# Pseudomonas aeruginosa PA14_19860 Protein SirB1 N-terminal domain-containing protein

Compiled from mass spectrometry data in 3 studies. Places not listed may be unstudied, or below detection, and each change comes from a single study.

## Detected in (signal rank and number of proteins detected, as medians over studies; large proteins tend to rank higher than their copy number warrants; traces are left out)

cultured cells — rank 1500 of 3600 (2 studies, 1400 to 1600)

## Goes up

Pseudomonas aeruginosa PA14 liquid cultures; 10 h vs 1 h of growth: 2-fold (n=4)

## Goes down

Pseudomonas aeruginosa UCBPP-PA14 cells in MOPS minimal medium; nutrient-replete growth vs 48 h nitrogen starvation: 2.1-fold (n=4)
Pseudomonas aeruginosa PA14 liquid cultures; 3 h vs 1 h of growth: 2.2-fold (n=4)